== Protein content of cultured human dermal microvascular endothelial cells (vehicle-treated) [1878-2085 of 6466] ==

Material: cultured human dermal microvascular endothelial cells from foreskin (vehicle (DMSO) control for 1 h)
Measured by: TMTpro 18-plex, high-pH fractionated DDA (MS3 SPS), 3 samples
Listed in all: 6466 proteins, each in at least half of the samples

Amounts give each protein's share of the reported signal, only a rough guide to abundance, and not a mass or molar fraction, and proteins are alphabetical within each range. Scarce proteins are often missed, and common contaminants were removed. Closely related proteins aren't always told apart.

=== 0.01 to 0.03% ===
ACSS2 (Acetyl-coenzyme A synthetase, cytoplasmic)
ACTBL2 (Beta-actin-like protein 2)
AGFG1 (Arf-GAP domain and FG repeat-containing protein 1)
AKR1C2 (Aldo-keto reductase family 1 member C2)
ALDH6A1 (Methylmalonate-semialdehyde/malonate-semialdehyde dehydrogenase [acylating], mitochondrial)
ALDH9A1 (4-trimethylaminobutyraldehyde dehydrogenase)
AMPD2 (AMP deaminase 2)
ANKHD1 (Ankyrin repeat and KH domain-containing protein 1)
ANO6 (Anoctamin-6)
ANP32B (Acidic leucine-rich nuclear phosphoprotein 32 family member B)
ANP32E (Acidic leucine-rich nuclear phosphoprotein 32 family member E)
AP2S1 (AP-2 complex subunit sigma)
ARF6 (ADP-ribosylation factor 6)
ARHGEF12 (Rho guanine nucleotide exchange factor 12)
ARHGEF7 (Rho guanine nucleotide exchange factor 7)
ASNS (Asparagine synthetase [glutamine-hydrolyzing])
BAG6 (Large proline-rich protein BAG6)
BOLA2 (BolA-like protein 2)
BRD4 (Bromodomain-containing protein 4)
BSG (Basigin)
BTF3 (Transcription factor BTF3)
BUB3 (Mitotic checkpoint protein BUB3)
C17orf75 (Protein Njmu-R1)
C3 (Complement C3)
CARM1 (Histone-arginine methyltransferase CARM1)
CASP10 (Caspase-10)
CC2D1A (Coiled-coil and C2 domain-containing protein 1A)
CCDC6 (Coiled-coil domain-containing protein 6)
CDKN2AIP (CDKN2A-interacting protein)
CHP1 (Calcineurin B homologous protein 1)
CLPB (Mitochondrial disaggregase)
CLPP (ATP-dependent Clp protease proteolytic subunit, mitochondrial)
CLPTM1 (Putative lipid scramblase CLPTM1)
CLTB (Clathrin light chain B)
CNPY4 (Protein canopy homolog 4)
COG1 (Conserved oligomeric Golgi complex subunit 1)
COL8A1 (Collagen alpha-1(VIII) chain)
COPS6 (COP9 signalosome complex subunit 6)
CORO7 (Coronin-7)
CPT2 (Carnitine O-palmitoyltransferase 2, mitochondrial)
CROCC (Rootletin)
CRTAP (Cartilage-associated protein)
CTBP1 (C-terminal-binding protein 1)
CWC22 (Pre-mRNA-splicing factor CWC22 homolog)
DAPK3 (Death-associated protein kinase 3)
DCTN4 (Dynactin subunit 4)
DDI2 (Protein DDI1 homolog 2)
DDX54 (ATP-dependent RNA helicase DDX54)
DENND10 (DENN domain-containing protein 10)
DHFR (Dihydrofolate reductase)
EBNA1BP2 (Probable rRNA-processing protein EBP2)
EEF2K (Eukaryotic elongation factor 2 kinase)
EFEMP1 (EGF-containing fibulin-like extracellular matrix protein 1)
EFL1 (Elongation factor-like GTPase 1)
EIF2AK4 (eIF-2-alpha kinase GCN2)
EIF2B4 (Translation initiation factor eIF2B subunit delta)
EPB41 (Protein 4.1)
ESAM (Endothelial cell-selective adhesion molecule)
ETFDH (Electron transfer flavoprotein-ubiquinone oxidoreductase, mitochondrial)
FAM50A (Protein FAM50A)
FDPS (Farnesyl pyrophosphate synthase)
FHIP2A (FHF complex subunit HOOK interacting protein 2A)
FILIP1L (Filamin A-interacting protein 1-like)
FMNL2 (Formin-like protein 2)
FNBP1 (Formin-binding protein 1)
FNTA (Protein farnesyltransferase/geranylgeranyltransferase type-1 subunit alpha)
FUCA2 (Plasma alpha-L-fucosidase)
GADD45GIP1 (Large ribosomal subunit protein mL64)
GALE (UDP-glucose 4-epimerase)
GATAD2B (Transcriptional repressor p66-beta)
GBA1 (Lysosomal acid glucosylceramidase)
GJA1 (Gap junction alpha-1 protein)
GNG12 (Guanine nucleotide-binding protein G(I)/G(S)/G(O) subunit gamma-12)
GTF2F1 (General transcription factor IIF subunit 1)
HDGFL3 (Hepatoma-derived growth factor-related protein 3)
HEXB (Beta-hexosaminidase subunit beta)
HMGA2 (High mobility group protein HMGI-C)
HMGB3 (High mobility group protein B3)
HNRNPLL (Heterogeneous nuclear ribonucleoprotein L-like)
ICAM2 (Intercellular adhesion molecule 2)
IDH3B (Isocitrate dehydrogenase [NAD] subunit beta, mitochondrial)
IKBKB (Inhibitor of nuclear factor kappa-B kinase subunit beta)
ILVBL (2-hydroxyacyl-CoA lyase 2)
INPP1 (Inositol polyphosphate 1-phosphatase)
INTS3 (Integrator complex subunit 3)
IRAK4 (Interleukin-1 receptor-associated kinase 4)
IRGQ (Immunity-related GTPase family Q protein)
KANK2 (KN motif and ankyrin repeat domain-containing protein 2)
KIF2A (Kinesin-like protein KIF2A)
KPNA2 (Importin subunit alpha-1)
KRR1 (KRR1 small subunit processome component homolog)
LACTB2 (Endoribonuclease LACTB2)
LARP7 (La-related protein 7)
LPCAT2 (Lysophosphatidylcholine acyltransferase 2)
LRPAP1 (Alpha-2-macroglobulin receptor-associated protein)
LRRC57 (Leucine-rich repeat-containing protein 57)
LSM12 (Protein LSM12)
LSM2 (U6 snRNA-associated Sm-like protein LSm2)
LYN (Tyrosine-protein kinase Lyn)
MAD1L1 (Mitotic spindle assembly checkpoint protein MAD1)
MAD2L1 (Mitotic spindle assembly checkpoint protein MAD2A)
MAP4K2 (Mitogen-activated protein kinase kinase kinase kinase 2)
MAP7D3 (MAP7 domain-containing protein 3)
MON2 (Protein MON2 homolog)
MPHOSPH10 (U3 small nucleolar ribonucleoprotein protein MPP10)
MPP1 (55 kDa erythrocyte membrane protein)
MRI1 (Methylthioribose-1-phosphate isomerase)
MRPL1 (Large ribosomal subunit protein uL1m)
MRTO4 (mRNA turnover protein 4 homolog)
MTUS1 (Microtubule-associated tumor suppressor 1)
MYDGF (Myeloid-derived growth factor)
MYO10 (Unconventional myosin-X)
NAA25 (N-alpha-acetyltransferase 25, NatB auxiliary subunit)
NAGK (N-acetyl-D-glucosamine kinase)
NEK9 (Serine/threonine-protein kinase Nek9)
NFKB2 (Nuclear factor NF-kappa-B p100 subunit)
NIFK (MKI67 FHA domain-interacting nucleolar phosphoprotein)
NMI (N-myc-interactor)
NOC2L (Nucleolar complex protein 2 homolog)
NT5DC2 (5'-nucleotidase domain-containing protein 2)
NTPCR (Cancer-related nucleoside-triphosphatase)
NUDT9 (ADP-ribose pyrophosphatase, mitochondrial)
NUP88 (Nuclear pore complex protein Nup88)
NUTF2 (Nuclear transport factor 2)
OGT (UDP-N-acetylglucosamine--peptide N-acetylglucosaminyltransferase 110 kDa subunit)
OSBPL3 (Oxysterol-binding protein-related protein 3)
P3H1 (Prolyl 3-hydroxylase 1)
PALS1 (Protein PALS1)
PALS2 (Protein PALS2)
PARN (Poly(A)-specific ribonuclease PARN)
PDCD5 (Programmed cell death protein 5)
PGP (Glycerol-3-phosphate phosphatase)
PICALM (Phosphatidylinositol-binding clathrin assembly protein)
PLPBP (Pyridoxal phosphate homeostasis protein)
PLRG1 (Pleiotropic regulator 1)
PMPCB (Mitochondrial-processing peptidase subunit beta)
POFUT2 (GDP-fucose protein O-fucosyltransferase 2)
PPIP5K2 (Inositol hexakisphosphate and diphosphoinositol-pentakisphosphate kinase 2)
PPP1R12C (Protein phosphatase 1 regulatory subunit 12C)
PPP6R3 (Serine/threonine-protein phosphatase 6 regulatory subunit 3)
PRORP (Mitochondrial ribonuclease P catalytic subunit)
PSMA6 (Proteasome subunit alpha type-6)
PSMD7 (26S proteasome non-ATPase regulatory subunit 7)
PTGES2 (Prostaglandin E synthase 2)
PTGFRN (Prostaglandin F2 receptor negative regulator)
PURA (Transcriptional activator protein Pur-alpha)
PXN (Paxillin)
PYM1 (Partner of Y14 and mago)
RAB21 (Ras-related protein Rab-21)
RAB32 (Ras-related protein Rab-32)
RDH11 (Retinol dehydrogenase 11)
RFC1 (Replication factor C subunit 1)
RPA2 (Replication protein A 32 kDa subunit)
RPL11 (Large ribosomal subunit protein uL5)
RPL15 (Large ribosomal subunit protein eL15)
RRM2 (Ribonucleoside-diphosphate reductase subunit M2)
RRP1 (Ribosomal RNA processing protein 1 homolog A)
SCAF11 (Protein SCAF11)
SCAF8 (SR-related and CTD-associated factor 8)
SCAMP1 (Secretory carrier-associated membrane protein 1)
SCYL1 (N-terminal kinase-like protein)
SEPHS1 (Selenide, water dikinase 1)
SETD3 (Actin-histidine N-methyltransferase)
SLC9A1 (Sodium/hydrogen exchanger 1)
SMARCA2 (SWI/SNF-related matrix-associated actin-dependent regulator of chromatin subfamily A member 2)
SMARCE1 (SWI/SNF-related matrix-associated actin-dependent regulator of chromatin subfamily E member 1)
SNRK (SNF-related serine/threonine-protein kinase)
SNW1 (SNW domain-containing protein 1)
SNX5 (Sorting nexin-5)
SPTLC1 (Serine palmitoyltransferase 1)
SPTLC2 (Serine palmitoyltransferase 2)
SRPK1 (SRSF protein kinase 1)
SRPK2 (SRSF protein kinase 2)
SRSF7 (Serine/arginine-rich splicing factor 7)
STAT6 (Signal transducer and activator of transcription 6)
STRN3 (Striatin-3)
SULT1A4 (Sulfotransferase 1A4)
TACC1 (Transforming acidic coiled-coil-containing protein 1)
TBC1D2B (TBC1 domain family member 2B)
TBC1D5 (TBC1 domain family member 5)
TBL3 (Transducin beta-like protein 3)
TFG (Protein TFG)
TGFB1 (Transforming growth factor beta-1 proprotein)
TIMM50 (Mitochondrial import inner membrane translocase subunit TIM50)
TMBIM6 (Bax inhibitor 1)
TMCC3 (Transmembrane and coiled-coil domain protein 3)
TMX1 (Thioredoxin-related transmembrane protein 1)
TOP2A (DNA topoisomerase 2-alpha)
TOR1AIP2 (Torsin-1A-interacting protein 2)
TPM1 (Tropomyosin alpha-1 chain)
TPMT (Thiopurine S-methyltransferase)
TPP1 (Tripeptidyl-peptidase 1)
TRA2B (Transformer-2 protein homolog beta)
TRIM33 (E3 ubiquitin-protein ligase TRIM33)
TRIM47 (E3 ubiquitin-protein ligase TRIM47)
TRMT10C (tRNA methyltransferase 10 homolog C)
TUBB3 (Tubulin beta-3 chain)
TXNDC17 (Thioredoxin domain-containing protein 17)
TXNRD2 (Thioredoxin reductase 2, mitochondrial)
UAP1L1 (UDP-N-acetylhexosamine pyrophosphorylase-like protein 1)
UBE2O ((E3-independent) E2 ubiquitin-conjugating enzyme)
UBE4A (Ubiquitin conjugation factor E4 A)
UCHL5 (Ubiquitin carboxyl-terminal hydrolase isozyme L5)
VPS11 (Vacuolar protein sorting-associated protein 11 homolog)
VPS50 (Syndetin)
XXYLT1 (Xyloside xylosyltransferase 1)
YTHDF2 (YTH domain-containing family protein 2)
ZC3H18 (Zinc finger CCCH domain-containing protein 18)